**phosphofructokinase domain-containing protein (TGGT1_281400), Toxoplasma gondii**

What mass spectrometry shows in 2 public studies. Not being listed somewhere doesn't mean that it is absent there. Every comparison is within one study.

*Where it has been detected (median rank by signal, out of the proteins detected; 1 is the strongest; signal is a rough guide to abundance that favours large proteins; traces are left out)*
- tachyzoites  #1800 of 5300 (1 study)

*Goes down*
- RNA-binding-deficient TgPRO mutant vs wild-type TgPRO, both at ambient 21% oxygen [Toxoplasma gondii tachyzoites (RH dKU80 background) complemented with TgPRO, grown in human fibroblasts and isolated]: 1.9x (n=3)
- RNA-binding-deficient TgPRO mutant vs wild-type TgPRO, both at reduced 1% oxygen [Toxoplasma gondii tachyzoites (RH dKU80 background) complemented with TgPRO, grown in human fibroblasts and isolated]: 2.2x (n=3)